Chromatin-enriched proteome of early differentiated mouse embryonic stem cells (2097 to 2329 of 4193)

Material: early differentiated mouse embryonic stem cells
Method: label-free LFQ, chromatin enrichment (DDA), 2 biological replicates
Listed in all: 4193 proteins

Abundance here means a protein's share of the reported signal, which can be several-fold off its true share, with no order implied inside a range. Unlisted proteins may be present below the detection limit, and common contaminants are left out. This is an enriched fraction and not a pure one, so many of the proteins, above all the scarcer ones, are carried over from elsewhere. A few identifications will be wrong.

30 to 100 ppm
A430005L14Rik (UPF0688 protein C1orf174 homolog) [Q80WR5] [known location: nucleus]
Acadm (Medium-chain specific acyl-CoA dehydrogenase, mitochondrial) [P45952] [known location: mitochondrion]
Adat1 (tRNA-specific adenosine deaminase 1) [Q9JHI2]
Angpt1 (Angiopoietin-1) [O08538] [known location: secreted]
Ankhd1 (Ankyrin repeat and KH domain containing 1) [E9Q1M6]
Ap2s1 (AP-2 complex subunit sigma) [P62743] [known location: cell membrane and membrane]
Bag4 (BAG family molecular chaperone regulator 4) [Q8CI61] [known location: cytoplasm]
Bcl9 (B-cell CLL/lymphoma 9 protein) [Q9D219] [known location: nucleus]
Bcor (BCL-6 corepressor) [Q8CGN4] [known location: nucleus]
Caap1 (Caspase activity and apoptosis inhibitor 1) [Q8VDY9]
Cabin1 (Calcineurin-binding protein cabin-1) [G3X8Q1]
Cbfb (Core-binding factor subunit beta) [Q08024] [known location: nucleus]
Ccdc25 (Coiled-coil domain-containing protein 25) [Q78PG9] [known location: cell membrane and endomembrane system]
Cdv3 (Protein CDV3) [Q4VAA2] [known location: cytoplasm]
Chordc1 (Cysteine and histidine-rich domain-containing protein 1) [Q9D1P4]
Coasy (Bifunctional coenzyme A synthase) [Q9DBL7] [known location: cytoplasm and mitochondrion]
Cops5 (COP9 signalosome complex subunit 5) [O35864] [known location: cytoplasm and cytosol]
Csnk1e (Casein kinase I isoform epsilon) [Q9JMK2] [known location: cytoplasm and nucleus]
Dcaf7 (DDB1- and CUL4-associated factor 7) [P61963] [known location: cytoplasm and nucleus]
Dlgap5 (Disks large-associated protein 5) [Q8K4R9] [known location: nucleus and cytoplasm]
Eml2 (Echinoderm microtubule-associated protein-like 2) [Q7TNG5] [known location: cytoplasm and cytoskeleton]
Ephx2 (Bifunctional epoxide hydrolase 2) [P34914] [known location: cytoplasm and peroxisome]
Exosc5 (Exosome complex component RRP46) [Q9CRA8] [known location: nucleus and nucleolus]
Exosc8 (Exosome complex component RRP43) [Q9D753] [known location: cytoplasm and nucleus]
Fhod1 (FH1/FH2 domain-containing protein 1) [Q6P9Q4] [known location: cytoplasm and cytosol]
Foxk2 (Forkhead box protein K2) [Q3UCQ1] [known location: nucleus and cytoplasm]
Gcfc2 (Intron Large complex component GCFC2) [Q8BKT3] [known location: nucleus and nucleoplasm]
Gemin4 (Gem (Nuclear organelle) associated protein 4) [Q6P6L6]
Golga5 (Golgin subfamily A member 5) [Q9QYE6] [known location: Golgi]
Gsn (Gelsolin) [P13020] [known location: cytoplasm and cytoskeleton]
Gspt1 (Eukaryotic peptide chain release factor GTP-binding subunit ERF3A) [Q8R050]
Gtf2h2 (General transcription factor IIH subunit 2) [Q9JIB4] [known location: nucleus]
Gtse1 (G2 and S phase-expressed protein 1) [Q8R080] [known location: cytoplasm and cytoskeleton]
Hmgn3 (High mobility group nucleosome-binding domain-containing protein 3) [Q9DCB1] [known location: nucleus]
Hspa4l (Heat shock 70 kDa protein 4L) [P48722] [known location: cytoplasm and nucleus]
Itga6 (Integrin alpha-6) [Q61739] [known location: cell membrane]
Kansl3 (KAT8 regulatory NSL complex subunit 3) [A2RSY1] [known location: nucleus and mitochondrion]
Kdm2b (Lysine-specific demethylase 2B) [Q6P1G2] [known location: nucleus and nucleolus]
Klf5 (Krueppel-like factor 5) [Q9Z0Z7] [known location: nucleus]
Krt19 (Keratin, type I cytoskeletal 19) [P19001]
Lypla2 (Acyl-protein thioesterase 2) [Q9WTL7] [known location: cytoplasm]
Map2k1 (Dual specificity mitogen-activated protein kinase kinase 1) [P31938] [known location: cytoplasm and cytoskeleton]
Max (Protein max) [P28574] [known location: nucleus and cell projection]
Mbtd1 (MBT domain-containing protein 1) [Q6P5G3] [known location: nucleus and chromosome]
Med25 (Mediator of RNA polymerase II transcription subunit 25) [Q8VCB2] [known location: nucleus]
Mms19 (MMS19 nucleotide excision repair protein homolog) [Q9D071] [known location: nucleus and cytoplasm]
Ncaph2 (Condensin-2 complex subunit H2) [Q8BSP2] [known location: nucleus]
Nktr (NK-tumor recognition protein) [P30415] [known location: cell membrane]
Nrf1 (Nuclear respiratory factor 1) [Q9WU00] [known location: nucleus]
Nsmce2 (E3 SUMO-protein ligase NSE2) [Q91VT1] [known location: nucleus and chromosome]
Nxt1/Nxt2 (NTF2-related export protein 1) [Q9QZV9] [known location: nucleus and cytoplasm]
Osgep (tRNA N6-adenosine threonylcarbamoyltransferase) [Q8BWU5] [known location: cytoplasm and nucleus]
Pak2 (Serine/threonine-protein kinase PAK 2) [Q8CIN4] [known location: cytoplasm and nucleus]
Pinx1 (PIN2/TERF1-interacting telomerase inhibitor 1) [Q9CZX5] [known location: nucleus and nucleolus]
Ppil3 (Peptidyl-prolyl cis-trans isomerase-like 3) [Q9D6L8]
Ppm1a (Protein phosphatase 1A) [P49443] [known location: nucleus and cytoplasm]
Ppp1r7 (Protein phosphatase 1 regulatory subunit 7) [Q3UM45] [known location: nucleus]
Ptpa (Serine/threonine-protein phosphatase 2A activator) [P58389] [known location: cytoplasm and nucleus]
Rad18 (E3 ubiquitin-protein ligase RAD18) [Q9QXK2] [known location: nucleus and cytoplasm]
Rbl1 (Retinoblastoma-like protein 1) [Q64701] [known location: nucleus]
Rnaseh2a (Ribonuclease H2 subunit A) [Q9CWY8] [known location: nucleus]
Rps10 (Small ribosomal subunit protein eS10) [P63325] [known location: cytoplasm and nucleus]
Sall2 (Sal-like protein 2) [Q9QX96] [known location: nucleus]
Sec23a (Protein transport protein Sec23A) [Q01405] [known location: cytoplasmic vesicle and copii-coated vesicle membrane]
Skic3 (Superkiller complex protein 3) [F8VPK0] [known location: cytoplasm and nucleus]
Stoml2 (Stomatin-like protein 2, mitochondrial) [Q99JB2] [known location: cell membrane and mitochondrion]
Taf1 (Transcription initiation factor TFIID subunit 1) [Q80UV9] [known location: nucleus]
Tbcd (Tubulin-specific chaperone D) [Q8BYA0] [known location: cell junction and tight junction]
Tcf7l1 (Transcription factor 7-like 1) [Q9Z1J1] [known location: nucleus]
Tlk1 (Serine/threonine-protein kinase tousled-like 1) [Q8C0V0] [known location: nucleus]
Tmco6 (Transmembrane and coiled-coil domain-containing protein 6) [Q8BQX5] [known location: membrane]
Trim27 (Zinc finger protein RFP) [Q62158] [known location: nucleus and cytoplasm]
Ttf1 (Transcription termination factor 1) [Q62187] [known location: nucleus and nucleolus]
Twf2 (Twinfilin-2) [Q9Z0P5] [known location: cytoplasm and cytoskeleton]
Txlna (Alpha-taxilin) [Q6PAM1]
Ube2s (Ubiquitin-conjugating enzyme E2 S) [Q921J4]
Uggt1 (UDP-glucose:glycoprotein glucosyltransferase 1) [Q6P5E4] [known location: endoplasmic reticulum]
Usp11 (Ubiquitin carboxyl-terminal hydrolase 11) [Q99K46] [known location: nucleus and cytoplasm]
Vps29 (Vacuolar protein sorting-associated protein 29) [Q9QZ88] [known location: cytoplasm and membrane]
Zfp871 (Zinc finger protein 871) [Q80XN4]
Zfx (Zinc finger X-chromosomal protein) [P17012] [known location: nucleus]
Znf428 (Zinc finger protein 428) [Q8C1M2]
Zpr1 (Zinc finger protein ZPR1) [Q62384] [known location: nucleus and cytoplasm]
Zw10 (Centromere/kinetochore protein zw10 homolog) [O54692] [known location: cytoplasm and endoplasmic reticulum]

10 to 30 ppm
Acap2 (Arf-GAP with coiled-coil, ANK repeat and PH domain-containing protein 2) [Q6ZQK5] [known location: endosome membrane and cell membrane]
Acsl3 (Fatty acid CoA ligase Acsl3) [Q9CZW4] [known location: mitochondrion and peroxisome]
Ahnak2 (AHNAK nucleoprotein 2) [Q3URZ6]
Aimp1 (Aminoacyl tRNA synthase complex-interacting multifunctional protein 1) [P31230] [known location: nucleus and cytoplasm]
Aip (AH receptor-interacting protein) [O08915] [known location: cytoplasm]
Akr1b10 (aldose reductase) [D3Z494]
Armc8 (Armadillo repeat-containing protein 8) [Q9DBR3] [known location: nucleus and cytoplasm]
Asf1a (Histone chaperone ASF1A) [Q9CQE6] [known location: nucleus and chromosome]
Atp5po (ATP synthase peripheral stalk subunit OSCP, mitochondrial) [Q9DB20] [known location: mitochondrion]
Atp6v1b2 (V-type proton ATPase subunit B, brain isoform) [P62814] [known location: apical cell membrane and melanosome]
Bag3 (BAG family molecular chaperone regulator 3) [Q9JLV1] [known location: nucleus and cytoplasm]
Bicral (BRD4-interacting chromatin-remodeling complex-associated protein-like) [Q8CHH5]
Blvrb (Flavin reductase (NADPH)) [Q923D2] [known location: cytoplasm]
Bud23 (18S rRNA (guanine-N(7))-methyltransferase) [Q9CY21] [known location: nucleus and nucleoplasm]
Calu (Calumenin) [O35887] [known location: endoplasmic reticulum and Golgi]
Cap1 (Adenylyl cyclase-associated protein 1) [P40124] [known location: cell membrane]
Caprin1 (Caprin-1) [Q60865] [known location: cytoplasm and cytoplasmic ribonucleoprotein granule]
Cat (Catalase) [P24270] [known location: peroxisome]
Ccdc117 (Coiled-coil domain-containing protein 117) [Q6PB51] [known location: cytoplasm and cytoskeleton]
Cdca5 (Sororin) [Q9CPY3] [known location: nucleus and chromosome]
Cdca7l (Cell division cycle-associated 7-like protein) [Q922M5] [known location: cytoplasm and nucleus]
Cdk5rap2 (CDK5 regulatory subunit-associated protein 2) [Q8K389] [known location: cytoplasm and cytoskeleton]
Cep55 (Centrosomal protein of 55 kDa) [Q8BT07] [known location: cytoplasm and cytoskeleton]
Cetn3 (Centrin-3) [O35648] [known location: cytoplasm and cytoskeleton]
Cfl2 (Cofilin-2) [P45591] [known location: nucleus and cytoplasm]
Cirbp (Cold-inducible RNA-binding protein) [P60824] [known location: nucleus and nucleoplasm]
Clk3 (Dual specificity protein kinase CLK3) [O35492] [known location: nucleus and cytoplasm]
Cog1 (Conserved oligomeric Golgi complex subunit 1) [Q9Z160] [known location: Golgi]
Cope (Coatomer subunit epsilon) [O89079] [known location: cytoplasm and Golgi]
Cstb (Cystatin-B) [Q62426] [known location: cytoplasm]
Cul7 (Cullin-7) [Q8VE73] [known location: cytoplasm and cytoskeleton]
Dcp1a (mRNA-decapping enzyme 1A) [Q91YD3] [known location: cytoplasm and p-body]
Ddah2 (Putative hydrolase DDAH2) [Q99LD8] [known location: cytoplasm and mitochondrion]
Derpc (Decreased expression in renal and prostate cancer protein) [P0CG14] [known location: nucleus]
Drap1 (Dr1-associated corepressor) [Q9D6N5] [known location: nucleus]
Drg2 (Developmentally-regulated GTP-binding protein 2) [Q9QXB9] [known location: nucleus and cytoplasm]
Eif3m (Eukaryotic translation initiation factor 3 subunit M) [Q99JX4] [known location: cytoplasm]
Elp3 (Elongator complex protein 3) [Q9CZX0] [known location: cytoplasm and nucleus]
Engase (Cytosolic endo-beta-N-acetylglucosaminidase) [Q8BX80] [known location: cytoplasm and cytosol]
Epn2 (Epsin-2) [Q8CHU3] [known location: cytoplasm]
Exosc4 (Exosome complex component RRP41) [Q921I9] [known location: cytoplasm and nucleus]
Farp1 (FERM, ARHGEF and pleckstrin domain-containing protein 1) [F8VPU2] [known location: cell membrane and synapse]
Fh (Fumarate hydratase, mitochondrial) [P97807] [known location: mitochondrion and cytoplasm]
Flii (Protein flightless-1 homolog) [Q9JJ28] [known location: nucleus and cytoplasm]
Foxk1 (Forkhead box protein K1) [P42128] [known location: nucleus and cytoplasm]
Gbf1 (Golgi-specific brefeldin A-resistance guanine nucleotide exchange factor 1) [Q6DFZ1] [known location: Golgi and endoplasmic reticulum]
Glud1 (Glutamate dehydrogenase 1, mitochondrial) [P26443] [known location: mitochondrion and endoplasmic reticulum]
Gm21994 [F6UC23]
Gmfb (Glia maturation factor beta) [Q9CQI3]
Gsk3b (Glycogen synthase kinase-3 beta) [Q9WV60] [known location: cytoplasm and nucleus]
Gzf1 (GDNF-inducible zinc finger protein 1) [Q4VBD9] [known location: nucleus and cytoplasm]
Hic2 (Hypermethylated in cancer 2 protein) [Q9JLZ6] [known location: nucleus]
Hjurp (Holliday junction recognition protein) [Q6PG16] [known location: nucleus and nucleolus]
Hmbs (Porphobilinogen deaminase) [P22907] [known location: cytoplasm and cytosol]
Hmgxb4 (High mobility group protein 2-like 1) [Q80Y32]
Hspbp1 (Hsp70-binding protein 1) [Q99P31]
Htra1 (Serine protease HTRA1) [Q9R118] [known location: cell membrane and secreted]
Ing3 (Inhibitor of growth protein 3) [Q8VEK6] [known location: nucleus]
Jcad (Junctional cadherin 5-associated protein) [Q5DTX6] [known location: cell junction and adherens junction]
Jpt1 (Jupiter microtubule associated homolog 1) [P97825] [known location: nucleus and cytoplasm]
Kdm5a (Lysine-specific demethylase 5A) [Q3UXZ9] [known location: nucleus and nucleolus]
Khdc4 (KH homology domain-containing protein 4) [Q3TCX3] [known location: nucleus and cytoplasm]
Lcor (Ligand dependent nuclear receptor corepressor) [F6RGI3]
Llph (Protein LLP homolog) [Q9D945] [known location: nucleus and nucleolus]
Lrp1 (Prolow-density lipoprotein receptor-related protein 1) [Q91ZX7] [known location: cell membrane and membrane]
Lrpap1 (Alpha-2-macroglobulin receptor-associated protein) [P55302] [known location: rough endoplasmic reticulum lumen and endoplasmic reticulum]
Lss (Lanosterol synthase) [Q8BLN5] [known location: endoplasmic reticulum]
Mapk14 (Mitogen-activated protein kinase 14) [P47811] [known location: cytoplasm and nucleus]
Mapre2 (Microtubule-associated protein RP/EB family member 2) [Q8R001] [known location: cytoplasm and cytoskeleton]
Mastl (Serine/threonine-protein kinase greatwall) [Q8C0P0] [known location: cytoplasm and cytoskeleton]
Mcrs1 (Microspherule protein 1) [Q99L90] [known location: nucleus and nucleolus]
Med15 (Mediator of RNA polymerase II transcription subunit 15) [Q924H2] [known location: cytoplasm and nucleus]
Med27 (Mediator of RNA polymerase II transcription subunit 27) [Q9DB40] [known location: nucleus]
Mphosph6 (M-phase phosphoprotein 6) [Q9D1Q1] [known location: nucleus and nucleolus]
Msh3 (DNA mismatch repair protein) [E9QPY6]
Msto1 (Protein misato homolog 1) [Q2YDW2] [known location: mitochondrion and cytoplasm]
Mvd (Diphosphomevalonate decarboxylase) [Q99JF5] [known location: cytoplasm]
Nap1l4 (Nucleosome assembly protein 1-like 4) [Q78ZA7] [known location: nucleus and cytoplasm]
Nrdc (Nardilysin) [Q8BHG1] [known location: mitochondrion and cell projection]
Nsmce4a (Non-structural maintenance of chromosomes element 4) [G3XA30]
Pacsin2 (Protein kinase C and casein kinase substrate in neurons protein 2) [Q9WVE8] [known location: cytoplasm and cytoskeleton]
Pcif1 (mRNA (2'-O-methyladenosine-N(6)-)-methyltransferase) [P59114] [known location: nucleus]
Pdcd6 (Programmed cell death protein 6) [P12815] [known location: endoplasmic reticulum and cytoplasmic vesicle]
Pdhb (Pyruvate dehydrogenase E1 component subunit beta, mitochondrial) [Q9D051] [known location: mitochondrion]
Plekha5 (Pleckstrin homology domain containing, family A member 5) [E9Q6H8]
Pls3 (Plastin-3) [Q99K51] [known location: cytoplasm]
Plxnb2 (Plexin-B2) [B2RXS4] [known location: cell membrane]
Pnp (Purine nucleoside phosphorylase) [P23492] [known location: cytoplasm]
Polr3b (DNA-directed RNA polymerase III subunit RPC2) [P59470] [known location: nucleus and cytoplasm]
Ppme1 (Protein phosphatase methylesterase 1) [Q8BVQ5]
Ppp1r2 (Protein phosphatase inhibitor 2) [Q9DCL8]
Ppp6r3 (Serine/threonine-protein phosphatase 6 regulatory subunit 3) [Q922D4] [known location: cytoplasm and nucleus]
Prkci (Protein kinase C iota type) [Q62074] [known location: cytoplasm and membrane]
Prmt5 (Protein arginine N-methyltransferase 5) [Q8CIG8] [known location: cytoplasm and nucleus]
Prrc2c (Protein PRRC2C) [Q3TLH4] [known location: cytoplasm and stress granule]
Psma3 (Proteasome subunit alpha type-3) [O70435] [known location: cytoplasm and nucleus]
Psmd9 (26S proteasome non-ATPase regulatory subunit 9) [Q9CR00]
Psme2 (Proteasome activator complex subunit 2) [P97372]
Ptk7 (Inactive tyrosine-protein kinase 7) [Q8BKG3] [known location: membrane and cell junction]
Ptpn11 (Tyrosine-protein phosphatase non-receptor type 11) [P35235] [known location: cytoplasm]
Pum1 (Pumilio homolog 1) [Q80U78] [known location: cytoplasm and p-body]
Rad51 (DNA repair protein RAD51 homolog 1) [Q08297] [known location: nucleus and cytoplasm]
Ranbp17 (Ran-binding protein 17) [Q99NF8] [known location: cytoplasm and nucleus]
Rlim (E3 ubiquitin-protein ligase RLIM) [Q9WTV7] [known location: nucleus]
Rpp30 (Ribonuclease P protein subunit p30) [O88796] [known location: nucleus and nucleolus]
Rpusd2 (Pseudouridylate synthase RPUSD2) [Q149F1]
Rsrc1 (Serine/Arginine-related protein 53) [Q9DBU6] [known location: nucleus and cytoplasm]
Rtn4 (Reticulon-4) [Q99P72] [known location: endoplasmic reticulum and cell membrane]
Rufy3 (Protein RUFY3) [Q9D394] [known location: cytoplasm and endomembrane system]
Scaf4 (SR-related and CTD-associated factor 4) [Q7TSH6] [known location: nucleus]
Sf3b5 (Splicing factor 3B subunit 5) [Q923D4] [known location: nucleus]
Sgta (Small glutamine-rich tetratricopeptide repeat-containing protein alpha) [Q8BJU0] [known location: cytoplasm and nucleus]
Smarcd3 (SWI/SNF-related matrix-associated actin-dependent regulator of chromatin subfamily D member 3) [Q6P9Z1] [known location: nucleus]
Smyd5 (Protein-lysine N-trimethyltransferase SMYD5) [Q3TYX3] [known location: cytoplasm]
Snap47 (Synaptosomal-associated protein 47) [Q8R570] [known location: endomembrane system and cytoplasm]
Sp2 (Transcription factor Sp2) [Q9D2H6] [known location: nucleus]
Spart (Spartin) [Q8R1X6] [known location: cytoplasm and midbody]
Spty2d1 (Protein SPT2 homolog) [Q68FG3] [known location: nucleus and nucleolus]
Srcap (Snf2-related CREBBP activator protein) [E9Q9V7]
Srpk2 (SRSF protein kinase 2) [O54781] [known location: cytoplasm and nucleus]
Srprb (Signal recognition particle receptor subunit beta) [P47758] [known location: endoplasmic reticulum]
Stk38 (Serine/threonine-protein kinase 38) [Q91VJ4] [known location: nucleus and cytoplasm]
Swi5 (DNA repair protein SWI5 homolog) [Q8K3D3] [known location: nucleus]
Syk (Tyrosine-protein kinase SYK) [P48025] [known location: cell membrane and cytoplasm]
Tbrg1 (Transforming growth factor beta regulator 1) [Q3UB74] [known location: nucleus]
Tdp1 (Tyrosyl-DNA phosphodiesterase 1) [Q8BJ37] [known location: nucleus and cytoplasm]
Tle1 (Transducin-like enhancer protein 1) [Q62440] [known location: nucleus and cytoplasm]
Trmt6 (tRNA (adenine(58)-N(1))-methyltransferase non-catalytic subunit TRM6) [Q8CE96] [known location: nucleus]
Tssc4 (U5 small nuclear ribonucleoprotein TSSC4) [Q9JHE7] [known location: nucleus and cytoplasm]
Uba3 (NEDD8-activating enzyme E1 catalytic subunit) [Q8C878]
Ubap2l (Ubiquitin-associated protein 2-like) [Q80X50] [known location: nucleus and chromosome]
Ubfd1 (Ubiquitin domain-containing protein UBFD1) [Q78JW9]
Uchl3 (Ubiquitin carboxyl-terminal hydrolase isozyme L3) [Q9JKB1] [known location: cytoplasm]
Uhrf2 (E3 ubiquitin-protein ligase UHRF2) [Q7TMI3] [known location: nucleus and chromosome]
Usp15 (Ubiquitin carboxyl-terminal hydrolase 15) [Q8R5H1] [known location: cytoplasm and nucleus]
Usp3 (Ubiquitin carboxyl-terminal hydrolase 3) [Q91W36] [known location: nucleus and cytoplasm]
Utp23 (rRNA-processing protein UTP23 homolog) [Q9CX11] [known location: nucleus and nucleolus]
Vapb (Vesicle-associated membrane protein-associated protein B) [Q9QY76] [known location: endoplasmic reticulum]
Vrk3 (Serine/threonine-protein kinase VRK3) [Q8K3G5] [known location: nucleus and cytoplasm]
Wdr6 (tRNA (34-2'-O)-methyltransferase regulator WDR6) [Q99ME2] [known location: cytoplasm]
Zbtb10 (Zinc finger and BTB domain containing 10) [E9Q8X5]
Zbtb11 (Zinc finger and BTB domain-containing protein 11) [G5E8B9] [known location: nucleus and nucleolus]
Zc3h8 (Zinc finger CCCH domain-containing protein 8) [Q9JJ48] [known location: nucleus]
Zfp37 (Zinc finger protein 37) [P17141] [known location: nucleus]
Zfp989 (Zinc finger protein 989) [H3BLB0]
Zgpat (Zinc finger CCCH-type with G patch domain-containing protein) [Q8VDM1] [known location: nucleus]
Zic2 (Zinc finger protein ZIC 2) [Q62520] [known location: nucleus and cytoplasm]
Zmiz1 (Zinc finger MIZ domain-containing protein 1) [Q6P1E1] [known location: nucleus and nucleoplasm]
Znf296 (Zinc finger protein 296) [E9Q6W4] [known location: nucleus]